**ppa2 – inorganic diphosphatase in Danio rerio**

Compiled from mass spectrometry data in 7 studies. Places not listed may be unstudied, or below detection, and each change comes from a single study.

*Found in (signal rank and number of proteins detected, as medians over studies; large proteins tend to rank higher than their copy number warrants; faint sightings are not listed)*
- eye; no. 1000 of 2700 (1 study)
- ventricle; no. 1400 of 5000 (1 study)
- atrium; no. 1600 of 5300 (1 study)
- embryo; no. 1700 of 3800 (1 study)
- sperm; no. 1900 of 4700 (1 study)
- liver; no. 2100 of 5200 (1 study)
- larval trunk; no. 2200 of 5700 (1 study)
- PAC2 cells; no. 2600 of 6400 (1 study)